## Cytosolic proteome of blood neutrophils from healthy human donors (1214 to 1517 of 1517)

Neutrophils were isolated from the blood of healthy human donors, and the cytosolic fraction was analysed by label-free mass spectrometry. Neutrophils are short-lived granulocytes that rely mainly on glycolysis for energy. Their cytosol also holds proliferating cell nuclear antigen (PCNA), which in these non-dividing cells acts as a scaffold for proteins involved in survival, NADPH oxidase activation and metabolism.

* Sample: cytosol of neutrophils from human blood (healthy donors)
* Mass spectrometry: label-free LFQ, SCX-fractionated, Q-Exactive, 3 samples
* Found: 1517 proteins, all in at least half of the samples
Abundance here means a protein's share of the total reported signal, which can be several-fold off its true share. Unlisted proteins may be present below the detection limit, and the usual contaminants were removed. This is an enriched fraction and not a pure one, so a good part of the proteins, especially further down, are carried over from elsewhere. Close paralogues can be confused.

| gene name | protein | abundance (ppm) | detected in |
| --- | --- | --- | --- |
| UCHL5 | Ubiquitin carboxyl-terminal hydrolase isozyme L5 | 14 | 3/3 |
| MEFV | Pyrin | 14 | 2/3 |
| DENND10/DENND10P1 | DENN domain-containing protein 10 | 14 | 3/3 |
| PDLIM5 | PDZ and LIM domain protein 5 | 14 | 3/3 |
| PPP1CC | Serine/threonine-protein phosphatase PP1-gamma catalytic subunit | 14 | 3/3 |
| PDPK1/PDPK2P | 3-phosphoinositide-dependent protein kinase 1 | 14 | 3/3 |
| METAP2 | Methionine aminopeptidase 2 | 14 | 2/3 |
| PPIP5K2 | Inositol hexakisphosphate and diphosphoinositol-pentakisphosphate kinase 2 | 14 | 3/3 |
| NAA10 | N-alpha-acetyltransferase 10 | 14 | 3/3 |
| BICD2 | Protein bicaudal D homolog 2 | 14 | 3/3 |
| SRA1 | Steroid receptor RNA activator 1 | 14 | 2/3 |
| DPP9 | Dipeptidyl peptidase 9 | 13 | 2/3 |
| SPG21 | Maspardin | 13 | 3/3 |
| RABGGTA | Geranylgeranyl transferase type-2 subunit alpha | 13 | 3/3 |
| MYCBP | c-Myc-binding protein | 13 | 3/3 |
| MAP3K2 | Mitogen-activated protein kinase kinase kinase 2 | 13 | 3/3 |
| CS | Citrate synthase, mitochondrial | 13 | 3/3 |
| UBQLN2 | Ubiquilin-2 | 13 | 2/3 |
| AKT1 | RAC-alpha serine/threonine-protein kinase | 13 | 3/3 |
| METAP1 | Methionine aminopeptidase 1 | 13 | 2/3 |
| MPP1 | 55 kDa erythrocyte membrane protein | 13 | 3/3 |
| PYM1 | Partner of Y14 and mago | 13 | 3/3 |
| TUBB1 | Tubulin beta-1 chain | 13 | 3/3 |
| IPO9 | Importin-9 | 13 | 3/3 |
| SEPTIN11 | Septin-11 | 13 | 3/3 |
| UBR4 | E3 ubiquitin-protein ligase UBR4 | 13 | 3/3 |
| LAMP2 | Lysosome-associated membrane glycoprotein 2 | 13 | 3/3 |
| CAMK2G | Calcium/calmodulin-dependent protein kinase type II subunit gamma | 13 | 2/3 |
| CTPS1 | CTP synthase 1 | 13 | 3/3 |
| PLEKHA2 | Pleckstrin homology domain-containing family A member 2 | 13 | 3/3 |
| LRCH4 | Leucine-rich repeat and calponin homology domain-containing protein 4 | 13 | 2/3 |
| EEF1E1 | Eukaryotic translation elongation factor 1 epsilon-1 | 12 | 3/3 |
| SPTB | Spectrin beta chain, erythrocytic | 12 | 3/3 |
| I1SRC5 | UBE2L3/KRAS fusion protein | 12 | 2/3 |
| HDGFL2 | Hepatoma-derived growth factor-related protein 2 | 12 | 2/3 |
| FAF1 | FAS-associated factor 1 | 12 | 3/3 |
| RELA | Transcription factor p65 | 12 | 3/3 |
| RAB35 | Ras-related protein Rab-35 | 12 | 3/3 |
| TBC1D10C | Carabin | 12 | 3/3 |
| AKR1B1 | Aldo-keto reductase family 1 member B1 | 12 | 2/3 |
| FASN | Fatty acid synthase | 12 | 3/3 |
| ECPAS | Proteasome adapter and scaffold protein ECM29 | 12 | 3/3 |
| ECHDC1 | Ethylmalonyl-CoA decarboxylase | 12 | 3/3 |
| TPMT | Thiopurine S-methyltransferase | 12 | 3/3 |
| RDX | Radixin | 12 | 2/3 |
| PCBD1 | Pterin-4-alpha-carbinolamine dehydratase | 12 | 3/3 |
| PTPN18 | Tyrosine-protein phosphatase non-receptor type 18 | 12 | 2/3 |
| SNX18 | Sorting nexin-18 | 12 | 2/3 |
| RTN4 | Reticulon-4 | 11 | 2/3 |
| LAMTOR2 | Ragulator complex protein LAMTOR2 | 11 | 2/3 |
| CKAP5 | Cytoskeleton-associated protein 5 | 11 | 2/3 |
| RANGAP1 | Ran GTPase-activating protein 1 | 11 | 3/3 |
| PSME3 | Proteasome activator complex subunit 3 | 11 | 2/3 |
| ATE1 | Arginyl-tRNA--protein transferase 1 | 11 | 3/3 |
| DR1 | Protein Dr1 | 11 | 3/3 |
| FMC1/LUC7L2 | Protein FMC1 homolog | 11 | 2/3 |
| CAPRIN1 | Caprin-1 | 11 | 2/3 |
| CELF2 | CUGBP Elav-like family member 2 | 11 | 2/3 |
| UNC45A | Protein unc-45 homolog A | 11 | 3/3 |
| DUSP3 | Dual specificity protein phosphatase 3 | 11 | 3/3 |
| CUL1 | Cullin-1 | 11 | 3/3 |
| COPG2 | Coatomer subunit gamma-2 | 11 | 3/3 |
| SAMD9 | Sterile alpha motif domain-containing protein 9 | 11 | 3/3 |
| HUWE1 | E3 ubiquitin-protein ligase HUWE1 | 11 | 3/3 |
| GPSM3 | G-protein-signaling modulator 3 | 10 | 3/3 |
| ERAP1 | Endoplasmic reticulum aminopeptidase 1 | 10 | 2/3 |
| ARPC5L | Actin-related protein 2/3 complex subunit 5-like protein | 10 | 2/3 |
| LCMT1 | Leucine carboxyl methyltransferase 1 | 10 | 3/3 |
| WDR37 | WD repeat-containing protein 37 | 10 | 2/3 |
| FLNB | Filamin-B | 10 | 2/3 |
| VPS18 | Vacuolar protein sorting-associated protein 18 homolog | 10 | 3/3 |
| IL18 | Interleukin-18 | 10 | 2/3 |
| RTRAF | RNA transcription, translation and transport factor protein | 10 | 3/3 |
| MINDY1 | Ubiquitin carboxyl-terminal hydrolase MINDY-1 | 10 | 3/3 |
| PHKB | Phosphorylase b kinase regulatory subunit beta | 10 | 2/3 |
| NFKB1 | Nuclear factor NF-kappa-B p105 subunit | 10 | 3/3 |
| EIF4G1 | Eukaryotic translation initiation factor 4 gamma 1 | 10 | 2/3 |
| EIF3G | Eukaryotic translation initiation factor 3 subunit G | 10 | 2/3 |
| CAD | Multifunctional protein CAD | 10 | 3/3 |
| C11orf68 | UPF0696 protein C11orf68 | 10 | 2/3 |
| NDRG1 | Protein NDRG1 | 10 | 2/3 |
| HSPA4L | Heat shock 70 kDa protein 4L | 10 | 2/3 |
| CUTA | Protein CutA | 10 | 2/3 |
| NEDD4 | E3 ubiquitin-protein ligase NEDD4 | 9.9 | 3/3 |
| RPS28 | Small ribosomal subunit protein eS28 | 9.9 | 2/3 |
| GMFB | Glia maturation factor beta | 9.9 | 3/3 |
| CAVIN2 | Caveolae-associated protein 2 | 9.9 | 2/3 |
| ARFIP1 | Arfaptin-1 | 9.8 | 2/3 |
| AP2M1 | AP-2 complex subunit mu | 9.8 | 2/3 |
| PRKAA1 | 5'-AMP-activated protein kinase catalytic subunit alpha-1 | 9.8 | 2/3 |
| RPLP0 | Large ribosomal subunit protein uL10 | 9.8 | 3/3 |
| HK2 | Hexokinase-2 | 9.7 | 3/3 |
| ARHGAP27 | Rho GTPase-activating protein 27 | 9.7 | 3/3 |
| CTBP1 | C-terminal-binding protein 1 | 9.7 | 2/3 |
| NRDC | Nardilysin | 9.7 | 3/3 |
| FTH1 | Ferritin heavy chain | 9.6 | 2/3 |
| UBE2L6 | Ubiquitin/ISG15-conjugating enzyme E2 L6 | 9.6 | 2/3 |
| GMDS | GDP-mannose 4,6 dehydratase | 9.6 | 2/3 |
| NRBF2 | Nuclear receptor-binding factor 2 | 9.5 | 3/3 |
| MYG1 | MYG1 exonuclease | 9.5 | 3/3 |
| COMMD1 | COMM domain-containing protein 1 | 9.4 | 2/3 |
| COPZ1 | Coatomer subunit zeta-1 | 9.4 | 2/3 |
| TOLLIP | Toll-interacting protein | 9.4 | 2/3 |
| PFKFB4 | 6-phosphofructo-2-kinase/fructose-2,6-bisphosphatase 4 | 9.4 | 3/3 |
| KIF2A | Kinesin-like protein KIF2A | 9.3 | 3/3 |
| OPLAH | 5-oxoprolinase | 9.2 | 2/3 |
| STAG2 | Cohesin subunit SA-2 | 9.2 | 3/3 |
| PPP2R1B | Serine/threonine-protein phosphatase 2A 65 kDa regulatory subunit A beta isoform | 9.2 | 2/3 |
| PPP1CB | Serine/threonine-protein phosphatase PP1-beta catalytic subunit | 9.2 | 2/3 |
| RALBP1 | RalA-binding protein 1 | 9.2 | 2/3 |
| PEAK3 | Protein PEAK3 | 9.2 | 2/3 |
| AKAP13 | A-kinase anchor protein 13 | 9.1 | 2/3 |
| BMX | Cytoplasmic tyrosine-protein kinase BMX | 9.1 | 3/3 |
| RPS6 | Small ribosomal subunit protein eS6 | 9.1 | 2/3 |
| MLKL | Mixed lineage kinase domain-like protein | 9 | 2/3 |
| GFPT1 | Glutamine--fructose-6-phosphate aminotransferase [isomerizing] 1 | 9 | 2/3 |
| SSH3 | Protein phosphatase Slingshot homolog 3 | 9 | 3/3 |
| DAPK2 | Death-associated protein kinase 2 | 9 | 2/3 |
| LSM1 | U6 snRNA-associated Sm-like protein LSm1 | 9 | 3/3 |
| HCFC1 | Host cell factor 1 | 8.9 | 2/3 |
| PDLIM2 | PDZ and LIM domain protein 2 | 8.9 | 2/3 |
| SART3 | Spliceosome associated factor 3, U4/U6 recycling protein | 8.9 | 2/3 |
| EIF4EBP2 | Eukaryotic translation initiation factor 4E-binding protein 2 | 8.9 | 2/3 |
| NAA15 | N-alpha-acetyltransferase 15, NatA auxiliary subunit | 8.8 | 2/3 |
| OGA | Protein O-GlcNAcase | 8.8 | 2/3 |
| BRD4 | Bromodomain-containing protein 4 | 8.8 | 2/3 |
| SEC13 | Protein SEC13 homolog | 8.7 | 2/3 |
| KIF1B | Kinesin-like protein KIF1B | 8.7 | 3/3 |
| CASP6 | Caspase-6 | 8.7 | 3/3 |
| PPIH | Peptidyl-prolyl cis-trans isomerase H | 8.7 | 2/3 |
| GSK3B | Glycogen synthase kinase-3 beta | 8.6 | 2/3 |
| USP39 | Ubiquitin carboxyl-terminal hydrolase 39 | 8.6 | 2/3 |
| HDAC1 | Histone deacetylase 1 | 8.6 | 3/3 |
| B2R7Y0 | cDNA, FLJ93654, highly similar to Homo sapiens serpin peptidase inhibitor, clade B (ovalbumin), member 2 (SERPINB2), mRNA | 8.5 | 2/3 |
| PKLR | Pyruvate kinase PKLR | 8.5 | 3/3 |
| EIF3K | Eukaryotic translation initiation factor 3 subunit K | 8.5 | 3/3 |
| ARRB1 | Beta-arrestin-1 | 8.4 | 2/3 |
| GPCPD1 | Glycerophosphocholine phosphodiesterase GPCPD1 | 8.4 | 2/3 |
| CIAPIN1 | Anamorsin | 8.4 | 2/3 |
| AKT2 | RAC-beta serine/threonine-protein kinase | 8.3 | 3/3 |
| ARHGAP15 | Rho GTPase-activating protein 15 | 8.3 | 2/3 |
| SPAG9 | C-Jun-amino-terminal kinase-interacting protein 4 | 8.3 | 2/3 |
| TCERG1 | Transcription elongation regulator 1 | 8.3 | 2/3 |
| CLINT1 | Clathrin interactor 1 | 8.3 | 2/3 |
| EIF5B | Eukaryotic translation initiation factor 5B | 8.3 | 2/3 |
| TBK1 | Serine/threonine-protein kinase TBK1 | 8.2 | 2/3 |
| PHGDH | D-3-phosphoglycerate dehydrogenase | 8.1 | 2/3 |
| MAPRE2 | Microtubule-associated protein RP/EB family member 2 | 8.1 | 2/3 |
| RETN | Resistin | 8.1 | 2/3 |
| EXOC1 | Exocyst complex component 1 | 8 | 2/3 |
| KIF13A | Kinesin-like protein KIF13A | 8 | 3/3 |
| WASHC4 | WASH complex subunit 4 | 8 | 2/3 |
| EFL1 | Elongation factor-like GTPase 1 | 8 | 3/3 |
| SUPT5H | Transcription elongation factor SPT5 | 8 | 3/3 |
| NAPG | Gamma-soluble NSF attachment protein | 7.9 | 2/3 |
| NUP50 | Nuclear pore complex protein Nup50 | 7.9 | 2/3 |
| ACSS2 | Acetyl-coenzyme A synthetase, cytoplasmic | 7.9 | 2/3 |
| SMU1 | WD40 repeat-containing protein SMU1 | 7.9 | 2/3 |
| SNAP23 | Synaptosomal-associated protein 23 | 7.7 | 2/3 |
| PMVK | Phosphomevalonate kinase | 7.7 | 3/3 |
| VPS36 | Vacuolar protein-sorting-associated protein 36 | 7.7 | 2/3 |
| PUF60 | Poly(U)-binding-splicing factor PUF60 | 7.6 | 2/3 |
| UBASH3B | Ubiquitin-associated and SH3 domain-containing protein B | 7.6 | 2/3 |
| CTSA | Lysosomal protective protein | 7.5 | 2/3 |
| SNF8 | Vacuolar-sorting protein SNF8 | 7.5 | 2/3 |
| PRCP | Lysosomal Pro-X carboxypeptidase | 7.5 | 3/3 |
| VPS26C | Vacuolar protein sorting-associated protein 26C | 7.4 | 3/3 |
| UBXN7 | UBX domain-containing protein 7 | 7.4 | 2/3 |
| CHORDC1 | Cysteine and histidine-rich domain-containing protein 1 | 7.4 | 2/3 |
| RPS14 | Small ribosomal subunit protein uS11 | 7.4 | 2/3 |
| VPS25 | Vacuolar protein-sorting-associated protein 25 | 7.4 | 2/3 |
| CDA | Cytidine deaminase | 7.3 | 3/3 |
| PPP6R3 | Serine/threonine-protein phosphatase 6 regulatory subunit 3 | 7.3 | 3/3 |
| PCYT1A/PCYT1B | Choline-phosphate cytidylyltransferase A | 7.2 | 2/3 |
| ARHGEF18 | Rho guanine nucleotide exchange factor 18 | 7.2 | 2/3 |
| MATR3 | Matrin-3 | 7.2 | 3/3 |
| NECAP2 | Adaptin ear-binding coat-associated protein 2 | 7.1 | 2/3 |
| BAG6 | Large proline-rich protein BAG6 | 7.1 | 3/3 |
| VPS35L | VPS35 endosomal protein-sorting factor-like | 7 | 2/3 |
| THUMPD1 | THUMP domain-containing protein 1 | 7 | 2/3 |
| SNX12 | Sorting nexin-12 | 7 | 2/3 |
| EIF3M | Eukaryotic translation initiation factor 3 subunit M | 7 | 3/3 |
| HBM | Hemoglobin subunit mu | 7 | 2/3 |
| CHUK | Inhibitor of nuclear factor kappa-B kinase subunit alpha | 6.9 | 3/3 |
| SCFD1 | Sec1 family domain-containing protein 1 | 6.9 | 2/3 |
| CAMK1D | Calcium/calmodulin-dependent protein kinase type 1D | 6.9 | 2/3 |
| PHKG2 | Phosphorylase b kinase gamma catalytic chain, liver/testis isoform | 6.9 | 2/3 |
| TMED8 | Protein TMED8 | 6.8 | 2/3 |
| ARHGAP17 | Rho GTPase-activating protein 17 | 6.8 | 2/3 |
| IRAK4 | Interleukin-1 receptor-associated kinase 4 | 6.8 | 2/3 |
| EVI2B | Protein EVI2B | 6.8 | 2/3 |
| GCN1 | Stalled ribosome sensor GCN1 | 6.7 | 2/3 |
| XRCC4 | DNA repair protein XRCC4 | 6.7 | 2/3 |
| VPS33A | Vacuolar protein sorting-associated protein 33A | 6.6 | 3/3 |
| PTPN7 | Tyrosine-protein phosphatase non-receptor type 7 | 6.6 | 2/3 |
| COMMD2 | COMM domain-containing protein 2 | 6.6 | 2/3 |
| RAB18 | Ras-related protein Rab-18 | 6.5 | 3/3 |
| MYO5A | Unconventional myosin-Va | 6.5 | 2/3 |
| COMMD8 | COMM domain-containing protein 8 | 6.5 | 2/3 |
| FPGT | Fucose-1-phosphate guanylyltransferase | 6.5 | 2/3 |
| XRN2 | 5'-3' exoribonuclease 2 | 6.5 | 2/3 |
| NPLOC4 | Nuclear protein localization protein 4 homolog | 6.4 | 2/3 |
| HSPA9 | Stress-70 protein, mitochondrial | 6.4 | 3/3 |
| PTER | N-acetyltaurine hydrolase | 6.3 | 2/3 |
| HSBP1 | Heat shock factor-binding protein 1 | 6.3 | 2/3 |
| PANK4 | 4'-phosphopantetheine phosphatase | 6.3 | 2/3 |
| SHOC2 | Leucine-rich repeat protein SHOC-2 | 6.2 | 3/3 |
| IGBP1 | Immunoglobulin-binding protein 1 | 6.2 | 2/3 |
| CPSF6 | Cleavage and polyadenylation specificity factor subunit 6 | 6.2 | 2/3 |
| GGH | Gamma-glutamyl hydrolase | 6.2 | 2/3 |
| TRIR | Telomerase RNA component interacting RNase | 6.2 | 2/3 |
| HBS1L | HBS1-like protein | 6.2 | 2/3 |
| RAP1GAP2 | Rap1 GTPase-activating protein 2 | 6.1 | 2/3 |
| NPEPL1 | Probable aminopeptidase NPEPL1 | 6.1 | 2/3 |
| DDX42 | ATP-dependent RNA helicase DDX42 | 6.1 | 2/3 |
| LAGE3 | EKC/KEOPS complex subunit LAGE3 | 6.1 | 2/3 |
| WDFY1 | WD repeat and FYVE domain-containing protein 1 | 6 | 2/3 |
| TRADD | Tumor necrosis factor receptor type 1-associated DEATH domain protein | 6 | 2/3 |
| TRAPPC12 | Trafficking protein particle complex subunit 12 | 5.9 | 2/3 |
| ATP5F1A | ATP synthase F(1) complex subunit alpha, mitochondrial | 5.9 | 2/3 |
| CIRBP | Cold-inducible RNA-binding protein | 5.9 | 2/3 |
| IMPACT | Protein IMPACT | 5.8 | 2/3 |
| NUDT4B/NUDT4 | Diphosphoinositol polyphosphate phosphohydrolase NUDT4B | 5.6 | 2/3 |
| STRN | Striatin | 5.5 | 2/3 |
| THTPA | Thiamine-triphosphatase | 5.5 | 3/3 |
| TRNT1 | CCA tRNA nucleotidyltransferase 1, mitochondrial | 5.5 | 2/3 |
| CUTC | Copper homeostasis protein cutC homolog | 5.4 | 2/3 |
| ACIN1 | Apoptotic chromatin condensation inducer in the nucleus | 5.4 | 2/3 |
| RASGRP2 | RAS guanyl-releasing protein 2 | 5.4 | 2/3 |
| SERPINB9 | Serpin B9 | 5.4 | 2/3 |
| DCTN4 | Dynactin subunit 4 | 5.4 | 2/3 |
| MTHFS | 5-formyltetrahydrofolate cyclo-ligase | 5.3 | 2/3 |
| HSP90AB4P | Putative heat shock protein HSP 90-beta 4 | 5.3 | 2/3 |
| FIS1 | Mitochondrial fission 1 protein | 5.3 | 3/3 |
| TATDN1 | Deoxyribonuclease TATDN1 | 5.2 | 2/3 |
| ILKAP | Integrin-linked kinase-associated serine/threonine phosphatase 2C | 5.2 | 2/3 |
| CARD8 | Caspase recruitment domain-containing protein 8 | 5.2 | 2/3 |
| SKIC3 | Superkiller complex protein 3 | 5.2 | 2/3 |
| DDAH1 | N(G),N(G)-dimethylarginine dimethylaminohydrolase 1 | 5.1 | 2/3 |
| RPS6KA5 | Ribosomal protein S6 kinase alpha-5 | 5.1 | 2/3 |
| IDE | Insulin-degrading enzyme | 5.1 | 3/3 |
| MPI | Mannose-6-phosphate isomerase | 5 | 2/3 |
| COMMD4 | COMM domain-containing protein 4 | 5 | 2/3 |
| SMARCC2 | SWI/SNF complex subunit SMARCC2 | 4.9 | 2/3 |
| GALK2 | N-acetylgalactosamine kinase | 4.8 | 2/3 |
| AP1G2 | AP-1 complex subunit gamma-like 2 | 4.8 | 2/3 |
| CIAO2A | Cytosolic iron-sulfur assembly component 2A | 4.7 | 2/3 |
| RAB13 | Ras-related protein Rab-13 | 4.7 | 3/3 |
| LSM14A | Protein LSM14 homolog A | 4.6 | 2/3 |
| G3BP1 | Ras GTPase-activating protein-binding protein 1 | 4.6 | 2/3 |
| DMTN | Dematin | 4.6 | 2/3 |
| CRK | Adapter molecule crk | 4.6 | 2/3 |
| IFIT5 | Interferon-induced protein with tetratricopeptide repeats 5 | 4.6 | 2/3 |
| TTC1 | Tetratricopeptide repeat protein 1 | 4.5 | 2/3 |
| CASP10 | Caspase-10 | 4.5 | 2/3 |
| MGLL | Monoglyceride lipase | 4.5 | 3/3 |
| PHKA2 | Phosphorylase b kinase regulatory subunit alpha, liver isoform | 4.5 | 2/3 |
| PPME1 | Protein phosphatase methylesterase 1 | 4.5 | 2/3 |
| CSDE1 | Cold shock domain-containing protein E1 | 4.5 | 2/3 |
| NUDCD2 | NudC domain-containing protein 2 | 4.4 | 2/3 |
| TPD52 | Tumor protein D52 | 4.4 | 2/3 |
| MAPK9 | Mitogen-activated protein kinase 9 | 4.4 | 2/3 |
| CCZ1/CCZ1B | Vacuolar fusion protein CCZ1 homolog | 4.4 | 2/3 |
| SH3GLB2 | Endophilin-B2 | 4.3 | 2/3 |
| UBL4A | Ubiquitin-like protein 4A | 4.3 | 2/3 |
| COPS8 | COP9 signalosome complex subunit 8 | 4.3 | 2/3 |
| ATP6V1D | V-type proton ATPase subunit D | 4.2 | 2/3 |
| SIRT2 | NAD-dependent protein deacetylase sirtuin-2 | 4.1 | 2/3 |
| TRAPPC4 | Trafficking protein particle complex subunit 4 | 4.1 | 2/3 |
| DDX39A | ATP-dependent RNA helicase DDX39A | 4.1 | 2/3 |
| GMPR | GMP reductase 1 | 4 | 2/3 |
| EPN1 | Epsin-1 | 4 | 2/3 |
| ITGAM | Integrin alpha-M | 3.9 | 2/3 |
| SIRT5 | NAD-dependent protein deacylase sirtuin-5, mitochondrial | 3.9 | 2/3 |
| COMMD10 | COMM domain-containing protein 10 | 3.9 | 2/3 |
| PLS1 | Plastin-1 | 3.8 | 3/3 |
| ADPRH | ADP-ribosylhydrolase ARH1 | 3.8 | 3/3 |
| SMAP | Small acidic protein | 3.8 | 2/3 |
| PDE6D | Retinal rod rhodopsin-sensitive cGMP 3',5'-cyclic phosphodiesterase subunit delta | 3.7 | 2/3 |
| ITPK1 | Inositol-tetrakisphosphate 1-kinase | 3.7 | 2/3 |
| LACTB2 | Endoribonuclease LACTB2 | 3.6 | 2/3 |
| TBC1D2B | TBC1 domain family member 2B | 3.5 | 2/3 |
| KLC4 | Kinesin light chain 4 | 3.4 | 3/3 |
| RIN3 | Ras and Rab interactor 3 | 3.3 | 2/3 |
| UBE2O | (E3-independent) E2 ubiquitin-conjugating enzyme | 3.3 | 2/3 |
| BORCS7 | BLOC-1-related complex subunit 7 | 3.2 | 2/3 |
| XPO4 | Exportin-4 | 3.2 | 2/3 |
| B4DL86 | 6-phosphogluconate dehydrogenase, decarboxylating | 3.2 | 2/3 |
| WDR77 | Methylosome protein WDR77 | 3.1 | 2/3 |
| PUDP | Pseudouridine-5'-phosphatase | 3.1 | 2/3 |
| MAP2K4 | Dual specificity mitogen-activated protein kinase kinase 4 | 2.9 | 2/3 |
| CWF19L1 | CWF19-like protein 1 | 2.9 | 2/3 |
| TTC38 | Tetratricopeptide repeat protein 38 | 2.9 | 2/3 |
| TF | Serotransferrin | 2.8 | 2/3 |
| MARK3 | MAP/microtubule affinity-regulating kinase 3 | 2.8 | 2/3 |
| HYPK | Huntingtin-interacting protein K | 2.6 | 2/3 |
| LUC7L3 | Luc7-like protein 3 | 2.2 | 2/3 |
| HAAO | 3-hydroxyanthranilate 3,4-dioxygenase | 2.2 | 2/3 |
| AASDHPPT | L-aminoadipate-semialdehyde dehydrogenase-phosphopantetheinyl transferase | 2.2 | 2/3 |
| LSM7 | U6 snRNA-associated Sm-like protein LSm7 | 2 | 3/3 |
| UBAC1 | Ubiquitin-associated domain-containing protein 1 | 1.9 | 2/3 |
| ACTR10 | Actin-related protein 10 | 1.8 | 2/3 |
| EXOSC2 | Exosome complex component RRP4 | 1.6 | 2/3 |
| RNF213 | E3 ubiquitin-protein ligase RNF213 | 1.3 | 2/3 |